== SOSS complex subunit C (INIP), Homo sapiens [Q9NRY2] ==

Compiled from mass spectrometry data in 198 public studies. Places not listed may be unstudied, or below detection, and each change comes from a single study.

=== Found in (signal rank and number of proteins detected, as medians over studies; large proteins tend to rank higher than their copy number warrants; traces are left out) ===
- head and neck squamous cell carcinoma tumor  #530 of 9200 (1 study)
- double-positive cells  #530 of 5800 (1 study)
- neurons  #600 of 5800 (1 study)
- telencephalic organoids  #770 of 5900 (1 study)
- SCaBER cells  #1500 of 5400 (1 study)
- nasal epithelium ALI culture  #1400 of 4300 (1 study)
- nasal epithelium ALI culture (Homo sapiens with Severe acute respiratory syndrome coronavirus 2)  #1600 of 4300 (1 study)
- stem cell-derived islets  #1800 of 4700 (1 study)
- melanoma tumor  #1400 of 2700 (1 study)
- BeWo b30 cells  #1600 of 3300 (1 study)
- T2 cells  #2000 of 4700 (1 study)
- MCF-7 cells  #2600 of 7400 (7 studies, 2100 to 5900)
- neural progenitor cells  #2600 of 6700 (2 studies, 440 to 4700)
- hESC-derived organoids  #2700 of 7200 (1 study)
- ERα-CALUX cells  #2200 of 4700 (1 study)
- Panc 10.05 cells  #2600 of 5500 (1 study)
- SK-N-BE(2) cells  #2800 of 6600 (2 studies, 2300 to 3400)
- MV4-11 cells  #2900 of 6700 (5 studies, 1400 to 4300)
- lymphoma cell lines  #3400 of 9100 (1 study)
- OPM-2 cells  #3300 of 8100 (1 study)
- SK-N-SH cells  #2200 of 3300 (1 study)
- HAP1 cells  #3200 of 7100 (3 studies, 2700 to 4200)
- OCI-AML2 cells  #2600 of 4400 (1 study)
- MelJuSo cells  #3200 of 6700 (1 study)
- Jurkat cells  #3500 of 8000 (4 studies, 1400 to 5500)
- DLD-1 cells  #3800 of 9300 (2 studies, 3000 to 4600)
- leukemic stem/progenitor cells  #3500 of 7800 (1 study)
- AC16 cells (Homo sapiens with Severe acute respiratory syndrome coronavirus 2)  #2700 of 4400 (1 study)
- Huh7 cells  #3500 of 7700 (2 studies, 3200 to 3900)
- CD34+ hematopoietic stem/progenitor cells  #3400 of 7000 (1 study)
- K562 cells  #3400 of 6900 (7 studies, 970 to 5500)
- HEK293 cells  #3400 of 7100 (14 studies, middle half 2500 to 4700)
- SUM159PT cells  #3000 of 5600 (2 studies, 2400 to 3700)
- MD55A3 cells  #3600 of 7700 (1 study)
- LP-1 cells  #3700 of 8100 (1 study)
- induced regulatory T cells  #2400 of 3500 (1 study)
- aortic smooth muscle cells  #3000 of 5300 (1 study)
- HEK293T cells  #3200 of 5700 (10 studies, middle half 2800 to 4100)
- mesenchymal stem cells  #3700 of 7500 (1 study)
- THP-1 macrophages  #3200 of 5500 (5 studies, 910 to 4200)
- MEL202 R625G-DEG cells  #3800 of 7900 (1 study)
- AMO-1 cells  #3100 of 5300 (1 study)
- patient-derived glioblastoma cells  #2800 of 4100 (1 study)
- skin organoid epidermis  #3700 of 7100 (1 study)
- acute myeloid leukemia cells  #2900 of 4300 (1 study)
- pancreatic cancer cells  #3500 of 6300 (1 study)
- 143B cells  #3000 of 4500 (1 study)
- iPSC-derived cardiomyocytes  #3500 of 6200 (3 studies, 2900 to 4900)
- OCI-AML3 cells  #2900 of 4300 (1 study)
- SD-1 cells  #3400 of 5700 (1 study)
- SW480 cells  #4100 of 8500 (3 studies, 4000 to 6400)
- Ramos cells  #3700 of 6700 (2 studies, 2900 to 4500)
- BT-474 cells  #4000 of 7700 (2 studies, 3700 to 4300)
- NT2-D1 cells  #3200 of 4800 (1 study)
- T47D cells  #3500 of 5700 (2 studies, 3400 to 3500)
- HCT116 cells  #3600 of 6000 (9 studies, middle half 3200 to 4200)
- SH-SY5Y cells  #4200 of 8100 (6 studies, 3300 to 6100)
- THP-1 cells  #3600 of 6100 (4 studies, 2800 to 4200)
- A375 cells  #3800 of 6500 (4 studies, 2000 to 4200)
- PEO1 cells  #3700 of 6300 (1 study)
- SK-N-BE(2) cells (Homo sapiens with Human alphaherpesvirus 3)  #3500 of 5600 (1 study)
- HaCaT cells  #4500 of 9000 (2 studies, 4400 to 4600)
- MDA-MB-231 cells  #3800 of 6400 (5 studies, 2800 to 6400)
- THP-1 macrophages (Homo sapiens with Vaccinia virus)  #4000 of 7200 (1 study)
- induced pluripotent stem cells  #4200 of 7900 (5 studies, 3200 to 4800)
- OVCAR-3 cells  #4400 of 8700 (2 studies, 3800 to 5000)
- dermal microvascular endothelial cells  #3900 of 6700 (2 studies, 3400 to 4500)
- A549-ACE2 cells (Homo sapiens with Severe acute respiratory syndrome-related coronavirus)  #3600 of 5700 (1 study)
- A549 cells  #4400 of 8100 (4 studies, 2400 to 5500)
- A549-ACE2 cells  #3700 of 5700 (1 study)
- A549-ACE2 cells (Homo sapiens with Severe acute respiratory syndrome coronavirus 2)  #3700 of 5700 (1 study)
- glioblastoma cells  #4100 of 7200 (1 study)
- mobilized peripheral blood CD34+ cells  #4500 of 8300 (1 study)
- PANC-1 cells  #4500 of 8200 (2 studies, 3800 to 5100)
- memory T cells  #3700 of 5500 (1 study)
- AsPC-1 cells  #4100 of 6700 (1 study)
- JeKo-1 cells  #3700 of 5500 (1 study)
- PC-3 cells  #4300 of 7600 (3 studies, 3400 to 5200)
- 22Rv1 cells  #4100 of 6600 (2 studies, 3900 to 4300)
- prostate cancer cells  #4600 of 8400 (2 studies, 4400 to 4800)
- SKOV3-IP1 cells  #4000 of 6300 (1 study)
- naive T cells  #3700 of 5400 (1 study)
- MIA PaCa-2 cells  #4000 of 6100 (1 study)
- iPSC-derived neural cells  #4600 of 8300 (1 study)
- CD4+ T cells  #4500 of 7700 (2 studies, 3800 to 5100)
- Flp-In 293 cells  #4500 of 7700 (1 study)
- MEG-01 cells  #4500 of 7400 (1 study)
- gastric cancer cell lines  #4500 of 7500 (1 study)
- PLB-985 cells  #4000 of 5900 (1 study)
- MCF10A cells  #4500 of 7400 (3 studies, 4300 to 4800)
- SNU-C5 cells  #4700 of 8000 (1 study)
- OCI-Ly1 cells  #4700 of 7900 (1 study)
- HT-1080 cells  #4400 of 6900 (2 studies, 2900 to 5900)
- HT-29 cells  #5100 of 9400 (2 studies, 5100 to 5200)
- embryonic stem cells  #4500 of 7200 (3 studies, 3100 to 6300)
- HepG2 cells  #4800 of 8200 (3 studies, 3600 to 5600)
- Mono-Mac-6 cells  #4100 of 6000 (1 study)
- SNU-C5 cells (Homo sapiens with Escherichia coli)  #5100 of 9100 (1 study)
- N/TERT-1 keratinocytes  #4500 of 6900 (1 study)
- KG-1a cells  #4200 of 6000 (1 study)
- organotypic epidermis  #4400 of 6700 (1 study)
- LNCaP cells  #5100 of 8800 (1 study)
- WM239A cells  #4600 of 7200 (1 study)
- endothelial colony forming cells  #5000 of 8300 (1 study)
- GSC456 glioblastoma stem cells  #4600 of 7000 (1 study)
- A-498 cells  #4800 of 7400 (1 study)
- A549-hACE2 cells  #4500 of 6700 (1 study)
- HUVEC  #5100 of 8500 (3 studies, 3700 to 5200)
- KYSE-270 cells  #5000 of 8300 (1 study)
- SEM cells  #5000 of 8100 (1 study)
- A549-hACE2 cells (Homo sapiens with Severe acute respiratory syndrome coronavirus 2)  #4600 of 6700 (1 study)
- Merkel cell carcinoma xenograft tumor (Homo sapiens with Mus musculus)  #6000 of 11000 (1 study)
- SW1990 cells  #4800 of 7000 (1 study)
- ovarian tumor  #5500 of 8900 (1 study)
- aortic endothelial cells  #5400 of 8600 (1 study)
- HEK293 Flp-In cells  #5300 of 8400 (1 study)
- BT-20 cells  #5300 of 8100 (1 study)
- kidney endothelial cells  #5400 of 8500 (1 study)
- GAMG cells  #5100 of 7400 (1 study)
- colon organoids  #5100 of 7500 (1 study)
- A2780 cells  #5100 of 7300 (1 study)
- cardiac endothelial cells  #5500 of 8400 (1 study)
- brain endothelial cells  #5500 of 8500 (1 study)
- SW620 cells  #5400 of 7900 (1 study)
- lung endothelial cells  #5600 of 8500 (1 study)
- liver endothelial cells  #5600 of 8400 (1 study)
- NALM-6 cells  #5500 of 8100 (1 study)
- blood outgrowth endothelial cells  #5700 of 8300 (1 study)
- iPSC-derived macrophages  #6100 of 9100 (1 study)
- embryoid bodies  #6200 of 9000 (1 study)
- LS180 cells  #7100 of 11000 (1 study)
- colorectal tumor  #6900 of 10000 (1 study)

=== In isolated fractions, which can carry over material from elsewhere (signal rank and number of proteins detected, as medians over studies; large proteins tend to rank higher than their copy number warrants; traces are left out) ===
- MDA-MB-231 cells, nucleus  #1300 of 4600 (1 study)

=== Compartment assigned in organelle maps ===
- nucleus  NCI-H1975 cells, NCI-H2009 cells, NCI-H727 cells, Flp-In 293 cells, HEK293 cells, U2OS cells
- nucleus, including speckles  HCC827 cells, NCI-H322 cells
- nucleosol  HCC827 cells, MCF7 cells

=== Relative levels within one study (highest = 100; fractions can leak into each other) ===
- bone cancer cell lines 100, autonomic ganglia cancer cell lines 99, prostate cancer cell lines 90, esophagus cancer cell lines 86, down to thyroid cancer cells 33
- HuH-6 cells 100, HuH-1 cells 95, Huh7 cells 87, PH5CH hepatocytes 86, down to SNU-387 cells 9
- Panc 10.05 cells 100, AsPC-1 cells 41, MIA PaCa-2 cells 36, HPAC cells 28, down to PANC-1 cells 18
- Huh-6 cells 100, HuH-1 cells 95, Huh7 cells 87, PH5CH cells 86, down to PH5CM-LTb1 cells 2

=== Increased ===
- embryoid bodies vs iPSCs [embryoid bodies differentiated from human hi12 iPSCs vs human hi12 induced pluripotent stem cells]: 1.5× (n=3)
- day 7 of neuronal differentiation vs undifferentiated iPSCs [human KOLF2.1J iPSCs differentiated into neurons in culture]: 2.8× (n=5)
- day 7 of differentiation vs day 0 iPSCs [human Ff-I01 iPSCs differentiated into hepatocyte-like cells in 2D culture]: 1.5× (n=3)
- CDS2 knockout vs control sgRNA [human SK-MEL-2 melanoma cells]: 1.7× (n=4)
- SW620 vs SW480 cells [human SW620 colorectal adenocarcinoma cells vs human SW480 colorectal adenocarcinoma cells]: 1.4× (n=3)
- TA shRNA knockdown vs no knockdown, both with doxycycline for 9 days [human WaGa Merkel cell carcinoma cells]: 1.8× (n=3)

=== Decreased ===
- gefitinib (48 h) vs untreated, both with BCL6 siRNA [human A431 epidermoid carcinoma cells]: 1.5× (n=3)
- triciribine (6 h) vs DMSO (6 h) [human ALL-SIL T-cell acute lymphoblastic leukemia cells]: 1.4× (n=4)
- 14 days of differentiation (PBS) vs undifferentiated [human neural stem cells differentiated in culture for 14 days vs human neural stem cells in culture]: 2.2× (n=3)
- hypoxia (1% O2, 1 week) vs normoxia (21% O2) [human HEK293 wild-type cells]: 2.1× (n=3)
- chronic heat stress 39 °C for 1 day vs 37 °C, Hsp90α knockout [human HEK293T cells]: 1.9× (n=3)
- chronic heat stress 39 °C for 4 days vs 37 °C, Hsp90α knockout [human HEK293T cells]: 1.7× (n=3)
- AIFM1 knockout vs wild type [AIFM1 complex size-exclusion fractions (100-200 kDa) of lysates from human HEK293T cells]: quantified only in Wild type (n=4)
- MG132 vs DMSO in complete medium [human HEK293T cells]: 1.5× (n=4)
- MG132 vs DMSO in cysteine-free medium [human HEK293T cells]: 1.7× (n=4)
- replicative senescent vs proliferative [NP-40-soluble fraction of human IMR90 lung fibroblasts]: 1.5× (n=4)
- replicative senescent vs proliferative, both ATP-supplemented [NP-40-soluble fraction of human IMR90 lung fibroblasts]: 1.8× (n=4)
- serum starvation (0.01% FBS, 1 day) vs complete medium [proliferative early-passage human IMR90 lung fibroblasts]: 1.6× (n=3)
- replicative senescence vs proliferative cells [human IMR90 lung fibroblasts]: 1.5× (n=4)
- induced hepatocytes vs iPSCs, both control [induced hepatocytes differentiated from human iPSCs in culture vs human induced pluripotent stem cells]: 1.8× (n=5)
- day 7 of neuronal induction vs undifferentiated iPSCs [human iPSC-derived cells carrying doxycycline-inducible NGN2, cultured feeder-free]: 1.6× (n=3)
- day 14 of neuronal induction vs undifferentiated iPSCs [human iPSC-derived cells carrying doxycycline-inducible NGN2, cultured feeder-free]: 2.3× (n=3)
- day 60 vs day 5 of maturation, cTnC D65A mutant [human iPSC-derived cardiomyocytes]: quantified only in D65A day 5 (n=3)
- LIN28A overexpression vs empty vector [human K562 cells stably transduced with a lentiviral vector]: 1.7× (n=3)
- 10-fold excess cysteine vs complete medium (24 h) [human K562 cells]: 1.5× (n=4)
- triciribine (24 h) vs DMSO (24 h) [human KASUMI-10 acute lymphoblastic leukemia cells]: 1.4× (n=4)
- long-term estrogen-deprived (LTED) vs parental, both serum-starved and unstimulated [human MCF7 breast cancer cells]: 1.8× (n=3)
- dexamethasone plus spironolactone 10 µM vs solvent control [human MM1.S multiple myeloma cells]: 2.3× (n=4)
- E14 (1 µM, 18 h) vs DMSO [human MM.1S multiple myeloma cells]: 1.8× (n=4)
- 100 nM crenolanib vs DMSO control [human MOLM-14 acute myeloid leukemia cells]: 1.9× (n=3)
- crenolanib plus HPI-1 combination vs DMSO control [human MOLM-14 acute myeloid leukemia cells]: 1.3× (n=3)
- compound T (48 h) vs DMSO [human NCI-H660 cells]: 1.5× (n=3)
- JWJ-01-306 (3 days) vs DMSO [human pancreatic ductal adenocarcinoma cells]: 1.8× (n=3)
- sotorasib (5 days) vs DMSO [human pancreatic ductal adenocarcinoma cells]: 2× (n=3)
- compound T (48 h) vs DMSO [human PC3 cells]: 1.7× (n=3)
- day 60 vs day 40 [intact dorsal forebrain-enriched telencephalic organoids grown from human H9 embryonic stem cells]: 1.4× (n=3)
- day 90 vs day 60 [intact dorsal forebrain-enriched telencephalic organoids grown from human H9 embryonic stem cells]: 1.4× (n=3)
- Semliki Forest virus infection vs mock [human THP-1 cells]: 5.9× (n=4)
- temozolomide for 10 days vs untreated [human U251 glioblastoma cells under continuous temozolomide treatment]: 2.3× (n=5)

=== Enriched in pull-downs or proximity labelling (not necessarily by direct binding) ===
- nucleosome pull-down vs empty beads [streptavidin-bead pull-downs from human HEK293T cell lysate]: quantified only in nucleosome (n=3)
- chromatosome (unmodified H1.2) pull-down vs empty beads [streptavidin-bead pull-downs from human HEK293T cell lysate]: quantified only in chromatosome unmodified (n=3)
- single-stranded DNA oligomer 035 pull-down vs beads only [lysates of interferon-treated, differentiated HBV-replicating HepG2H1.3 cells, pulled down with streptavidin beads]: quantified only in ssDNA 035 (n=4)
- NEAT1 probe pull-down vs control LINC00698 probe pull-down, Nutlin-3a-treated cells [RNA affinity purifications with NEAT1 5' probes from nuclei of human MCF7 cells vs RNA affinity purifications with control LINC00698 probes from nuclei of human MCF7 cells]: 3× (n=3)
- HA-RPB3 pull-down vs untagged control pull-down [anti-HA pull-downs of the chromatin fraction from human U2OS SPT6-AID cells]: quantified only in HA-RPB3 control (n=3)

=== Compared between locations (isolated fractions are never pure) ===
- nucleus vs cytosol, resting cells [Homo sapiens CD4+ T cells]: 6.5× higher (n=3)
- ductal organoids vs exocrine tissue [Homo sapiens]: 12× lower (n=2)

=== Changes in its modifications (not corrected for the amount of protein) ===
- S50 phosphorylation (Q9NRY2): 10% serum (10 min) vs untreated [human BT-474 cells]: 4.9× higher (n=4)
- S50 phosphorylation (Q9NRY2): 10% serum (10 min) vs untreated [human DLD-1 cells]: 7.7× higher (n=4)
- S50 phosphorylation (Q9NRY2): SCF (8 min) vs untreated [human skin-derived mast cells cultured from skin]: quantified only in SCF 8 min (n=3)